# Chchd2 – Coiled-coil-helix-coiled-coil-helix domain containing 2, isoform A, Drosophila melanogaster [Q9VX77]

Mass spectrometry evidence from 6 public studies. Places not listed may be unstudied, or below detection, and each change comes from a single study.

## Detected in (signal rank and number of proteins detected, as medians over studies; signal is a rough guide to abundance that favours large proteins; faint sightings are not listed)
testis: #2300 of 5700 (1 study)
head: #2300 of 5300 (3 studies, 2000 to 2600)

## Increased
dissected guts of adult male Drosophila melanogaster; P. entomophila infection (6 h) vs uninfected: 3.3× (n=5)
dissected guts of adult male Drosophila melanogaster; P. entomophila infection (16 h) vs uninfected: 4.8× (n=5)
dissected guts of adult female Drosophila melanogaster; P. entomophila infection (16 h) vs uninfected: 7× (n=5)

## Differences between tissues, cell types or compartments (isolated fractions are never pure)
Drosophila melanogaster; jump muscle vs flight muscle: 3× lower (n=2)